Mus musculus Galactokinase (Galk1) (entries 1 to 214 of 428)

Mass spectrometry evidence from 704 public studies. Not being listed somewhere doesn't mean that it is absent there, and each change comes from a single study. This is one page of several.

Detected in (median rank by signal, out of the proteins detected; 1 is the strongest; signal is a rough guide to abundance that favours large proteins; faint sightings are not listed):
Th2 cells [#240 of 7200 (2 studies, 77 to 400)]
nucleus pulposus [#230 of 4300 (1 study)]
cancer-associated fibroblasts [#320 of 5500 (1 study)]
spermatocytes [#400 of 7000 (1 study)]
LM3 cells [#420 of 5800 (1 study)]
cytotoxic T cells [#470 of 6600 (5 studies, 340 to 800)]
hematopoietic progenitor cells [#520 of 6600 (1 study)]
activated CD4+ T cells [#440 of 4600 (2 studies, 410 to 460)]
cardiac outflow tract [#510 of 6200 (1 study)]
posterior presomitic mesoderm [#570 of 7400 (1 study)]
activated T cells [#320 of 2300 (1 study)]
lung adenocarcinoma cells [#500 of 5500 (1 study)]
pancreatic cancer organoids [#490 of 5100 (1 study)]
activated splenocytes [#500 of 5000 (1 study)]
γδT17 cells [#550 of 6100 (1 study)]
bone marrow inflammatory monocytes [#590 of 6700 (1 study)]
pancreas [#520 of 4800 (4 studies, 480 to 800)]
BV-2 cells [#580 of 6000 (5 studies, 530 to 630)]
blood progenitor cells [#680 of 8300 (1 study)]
IMG microglial cells [#670 of 7700 (2 studies, 660 to 670)]
calvarial osteoblasts [#530 of 4800 (1 study)]
thymus [#680 of 7800 (3 studies, 450 to 690)]
somites [#670 of 7500 (1 study)]
AML12 cells [#500 of 4100 (3 studies, 460 to 1300)]
C2C12 cells [#610 of 6100 (2 studies, 500 to 720)]
cortical astrocytes [#650 of 6500 (1 study)]
anterior presomitic mesoderm [#700 of 7500 (1 study)]
naive CD4+ T cells [#510 of 3800 (3 studies, 470 to 1300)]
pancreatic epithelial cells [#620 of 5400 (1 study)]
stomach [#760 of 7700 (3 studies, 710 to 970)]
Ba/F3 cells [#620 of 4900 (3 studies, 430 to 630)]
hepatocellular carcinoma tumor [#300 of 1100 (1 study)]
blastocyst [#610 of 4300 (4 studies, 220 to 850)]
fetal liver HSPCs [#580 of 3800 (1 study)]
CD8+ T cells [#760 of 6500 (15 studies, middle half 530 to 860)]
lung fibroblasts [#800 of 7100 (1 study)]
tenocytes [#750 of 6200 (1 study)]
neural progenitor cells [#650 of 4600 (2 studies, 600 to 700)]
lymph node T cells [#800 of 7000 (1 study)]
CGR8 cells [#750 of 6000 (1 study)]
ovary [#810 of 6900 (2 studies, 520 to 1100)]
round spermatids [#770 of 6100 (2 studies)]
E0771 cells [#760 of 6000 (1 study)]
pancreatic cancer cells [#830 of 7100 (1 study)]
gastruloids [#710 of 5000 (1 study)]
head [#760 of 5800 (1 study)]
thoracic aorta [#910 of 7900 (1 study)]
T-cell blasts [#660 of 4100 (1 study)]
KPK cells [#640 of 3700 (1 study)]
Hepa 1-6 cells [#830 of 6100 (2 studies, 610 to 1100)]
TtT/GF cells [#470 of 2000 (1 study)]
RAW264.7 cells [#660 of 3800 (6 studies, 310 to 1900)]
intestine [#970 of 7600 (3 studies, 310 to 2300)]
RAW264.7 cells (Mus musculus with Streptococcus suis) [#590 of 2800 (1 study)]
spinal cord stem cell cultures [#980 of 7700 (1 study)]
intestinal organoids [#820 of 5300 (2 studies, 670 to 980)]
MH22a cells [#900 of 6300 (1 study)]
neocortex [#830 of 5100 (1 study)]
N9 microglia [#930 of 6300 (1 study)]
immortalized bone marrow-derived macrophages [#840 of 5100 (3 studies, 400 to 1100)]
primary hepatocytes [#840 of 4900 (2 studies, 580 to 1100)]
liver [#820 of 4500 (93 studies, middle half 630 to 1000)]
BMA3.1A7 cells [#910 of 5500 (1 study)]
reprogrammed hepatocytes [#760 of 3800 (1 study)]
lineage-negative bone marrow cells [#780 of 4000 (1 study)]
jejunum [#1000 of 6700 (2 studies, 680 to 1400)]
mini-oocytes [#970 of 6000 (1 study)]
tail tendon [#600 of 2300 (1 study)]
MEF cells [#900 of 5100 (1 study)]
AML cells [#940 of 5600 (1 study)]
bEnd.3 cells [#930 of 5300 (2 studies, 810 to 1100)]
embryonic cerebral cortex [#1000 of 6200 (2 studies, 860 to 1200)]
embryonic fibroblasts [#900 of 4800 (26 studies, middle half 620 to 1200)]
EpH4 cells [#550 of 1800 (1 study)]
blood plasma [#640 of 2400 (1 study)]
NIH-3T3 cells [#860 of 4300 (9 studies, middle half 770 to 1400)]
embryo [#980 of 5400 (2 studies, 490 to 1500)]
CLU177 cells [#850 of 4100 (1 study)]
neuroblastoma tumor [#1200 of 8200 (2 studies)]
preCFU-E bone marrow progenitors [#890 of 4400 (1 study)]
NCU10K cells [#810 of 3600 (1 study)]
bone marrow pro/pre-B cells [#880 of 4200 (1 study)]
cultured microglia [#1200 of 7000 (1 study)]
kidney glomerulus [#1300 of 8800 (1 study)]
Hoxb8 progenitor cells [#950 of 4800 (1 study)]
glomeruli [#1400 of 9700 (1 study)]
skin [#1000 of 5500 (2 studies, 830 to 1200)]
3T3-L1 adipocytes [#760 of 3000 (1 study)]
natural killer cells [#950 of 4600 (2 studies, 490 to 1400)]
subcutaneous adipose tissue [#1100 of 6200 (2 studies, 890 to 1300)]
preMegE bone marrow progenitors [#920 of 4200 (1 study)]
visceral adipose tissue [#1100 of 6300 (2 studies, 810 to 1500)]
mIMCD-3 cells [#1000 of 5100 (2 studies)]
T cells [#1000 of 5100 (4 studies, 320 to 1400)]
skin fibroblasts [#1100 of 5400 (1 study)]
spinal cord macrophages [#1300 of 8400 (1 study)]
retinal progenitor cells [#1000 of 4700 (1 study)]
lung tumor-derived cells [#620 of 1800 (1 study)]
Neuro-2a cells [#1100 of 5200 (4 studies, 790 to 1800)]
lung [#1100 of 5700 (19 studies, middle half 870 to 1400)]
C2C12 myotubes [#890 of 3700 (4 studies, 570 to 1300)]
sublingual gland [#910 of 3900 (1 study)]
CD4+ T cells [#1200 of 6600 (8 studies, middle half 580 to 1800)]
pericytes [#1100 of 5000 (1 study)]
lens fiber cells [#720 of 2300 (1 study)]
gonadal adipose tissue [#1200 of 6400 (1 study)]
fibroblasts [#1200 of 6400 (2 studies, 900 to 1500)]
proximal colon [#1200 of 5900 (1 study)]
kidney [#1100 of 5100 (27 studies, middle half 960 to 1200)]
immortalized macrophages [#910 of 3400 (2 studies, 760 to 1100)]
muscle satellite cells [#810 of 2700 (1 study)]
hematopoietic stem cells [#620 of 1500 (3 studies, 430 to 1200)]
testis [#1200 of 5500 (8 studies, middle half 1100 to 1300)]
granulosa cells [#910 of 3200 (1 study)]
spleen T cells [#930 of 3300 (1 study)]
submandibular gland [#1000 of 3900 (1 study)]
small intestine [#1200 of 5200 (3 studies, 480 to 2500)]
bone marrow [#1300 of 6200 (3 studies, 990 to 1400)]
peritoneal mast cells [#1100 of 4700 (1 study)]
late 2-cell embryo [#1200 of 5200 (2 studies)]
midbrain [#1200 of 5100 (1 study)]
peripheral nerve [#910 of 2900 (1 study)]
bone marrow stromal cells [#470 of 800 (1 study)]
pre-B cells [#920 of 3000 (2 studies, 900 to 940)]
peritoneal macrophages [#1400 of 6800 (1 study)]
iKras PDAC cells [#1200 of 5100 (1 study)]
large intestine [#1400 of 7300 (1 study)]
lens [#940 of 3100 (2 studies, 860 to 1000)]
Pfa1 cells [#1100 of 4100 (1 study)]
heart infarct border zone [#920 of 2900 (1 study)]
alveolar type 2 cells [#1000 of 3700 (1 study)]
8-cell embryo [#1100 of 3900 (2 studies, 960 to 1200)]
MII oocytes [#1300 of 5200 (2 studies, 1200 to 1300)]
forepaw [#1000 of 3500 (1 study)]
subcutaneous white adipose tissue [#1400 of 6100 (3 studies, 1000 to 1600)]
morula [#870 of 2400 (4 studies, 700 to 980)]
spleen [#1400 of 6300 (12 studies, middle half 1100 to 1500)]
MPC3 cells [#890 of 2500 (1 study)]
embryonic stem cells [#1200 of 4900 (26 studies, middle half 1100 to 1600)]
Th17 cells [#1200 of 4600 (2 studies, 300 to 2100)]
type II pneumocytes [#720 of 1600 (1 study)]
spermatogonia [#1400 of 5900 (2 studies, 660 to 2100)]
monocytic MDSCs [#780 of 1900 (1 study)]
liver sinusoidal endothelial cells [#1500 of 6500 (1 study)]
B16 cells [#1400 of 5600 (1 study)]
adipose tissue [#1500 of 6500 (1 study)]
small cell lung cancer cells [#1400 of 5700 (1 study)]
glomerulus [#1300 of 5100 (4 studies, 620 to 2300)]
spleen B cells [#1400 of 5900 (2 studies, 1100 to 1800)]
sciatic nerve [#1400 of 5500 (6 studies, 660 to 1800)]
late 1-cell embryo [#1300 of 5200 (2 studies)]
pluripotent stem cells [#1500 of 7000 (1 study)]
naive CD8+ T cells [#1300 of 4700 (2 studies, 1200 to 1400)]
cochlea [#670 of 1300 (1 study)]
kidney cortex [#770 of 1700 (1 study)]
B16-F10 cells [#1600 of 7400 (1 study)]
lymph node fibroblastic reticular cells [#1000 of 2800 (1 study)]
Paneth cells [#1300 of 4600 (1 study)]
distal colon [#1500 of 6000 (1 study)]
preosteoclasts [#1400 of 5600 (1 study)]
leukemia stem cells [#1500 of 6100 (2 studies, 1000 to 2000)]
bone marrow-derived macrophages [#1400 of 5100 (11 studies, middle half 1200 to 1600)]
LLC cells [#1500 of 5500 (1 study)]
activated B cells [#1700 of 7800 (2 studies, 1200 to 2300)]
gastric epithelial cells [#1300 of 4400 (1 study)]
Paneth cells (Mus musculus with Salmonella enterica) [#1400 of 4600 (1 study)]
forearm bone [#1600 of 6400 (1 study)]
kidney tubules [#1600 of 6100 (2 studies, 1500 to 1600)]
marginal zone B cells [#1400 of 4900 (1 study)]
KP-1 cells [#1200 of 3600 (1 study)]
peritoneal exudate cells [#1400 of 4700 (1 study)]
splenic marginal zone B cells [#1400 of 4900 (1 study)]
right atrium [#1500 of 5500 (2 studies, 1400 to 1600)]
epididymal white adipose tissue [#1400 of 4800 (5 studies, 1100 to 3200)]
aorta [#1300 of 4000 (4 studies, 980 to 1600)]
cerebrospinal fluid [#1000 of 2400 (2 studies, 720 to 1300)]
podocytes [#1500 of 5500 (2 studies, 1300 to 1800)]
induced regulatory T cells [#1300 of 3800 (1 study)]
brain endothelial cells [#1400 of 4300 (5 studies, 1200 to 1700)]
J774A.1 cells [#1600 of 5900 (1 study)]
intestinal epithelial cells [#1800 of 7300 (1 study)]
muscle stem cells [#1600 of 5900 (2 studies, 1600 to 1700)]
hepatoma cells [#2000 of 8600 (1 study)]
embryo head [#1900 of 7400 (1 study)]
blood basophils [#1300 of 3700 (1 study)]
NSC-34 cells [#1700 of 6300 (1 study)]
pelvis [#1700 of 6100 (1 study)]
left atrium [#1600 of 5300 (2 studies, 1500 to 1600)]
cardiomyocytes [#1400 of 3900 (2 studies, 1200 to 1500)]
microglia [#1600 of 5600 (10 studies, middle half 1400 to 1800)]
back skin [#1300 of 3600 (1 study)]
ileum [#1700 of 6100 (1 study)]
colon (Mus musculus with Citrobacter rodentium) [#1500 of 4700 (1 study)]
femur [#1800 of 6200 (1 study)]
reticulocytes [#1000 of 2000 (1 study)]
C2C12 myoblasts [#940 of 1700 (1 study)]
splenic red pulp macrophages [#1800 of 6400 (1 study)]
Hoxb8-derived neutrophils [#1400 of 3900 (1 study)]
lung tumor [#1600 of 5000 (2 studies, 1600 to 1700)]
liver endothelial cells [#1500 of 4100 (1 study)]
full-grown oocytes [#1400 of 3800 (2 studies, 1100 to 1800)]
spinal cord [#1700 of 5300 (2 studies, 1100 to 2300)]
nucleus accumbens [#1700 of 5400 (1 study)]
cardiac endothelial cells [#1100 of 2100 (1 study)]
calvaria [#1600 of 4600 (1 study)]
paw skin [#2000 of 6900 (2 studies, 1800 to 2100)]
neural retina [#1900 of 6200 (2 studies, 1600 to 2100)]
left ventricle [#1600 of 4800 (5 studies, 1400 to 1800)]
Hoxb8-derived macrophages [#1700 of 5100 (2 studies, 1300 to 2100)]
heart left ventricle [#1600 of 4600 (4 studies, 1400 to 2300)]
gonadal white adipocytes [#2100 of 7600 (1 study)]
oocytes and preimplantation embryos [#1200 of 2600 (1 study)]
ear dermis [#1100 of 2000 (1 study)]
bone marrow neutrophils [#1500 of 3700 (4 studies, 600 to 2200)]